MGAL_10B023051 (Ras homolog gene family, member A) in Mytilus galloprovincialis

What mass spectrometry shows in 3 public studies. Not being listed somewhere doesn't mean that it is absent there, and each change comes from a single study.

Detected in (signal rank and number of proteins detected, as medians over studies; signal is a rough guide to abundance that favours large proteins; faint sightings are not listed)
hemocytes  rank 540 of 1100 (1 study)
oocytes  rank 910 of 2700 (1 study)
gill  rank 1700 of 3600 (1 study)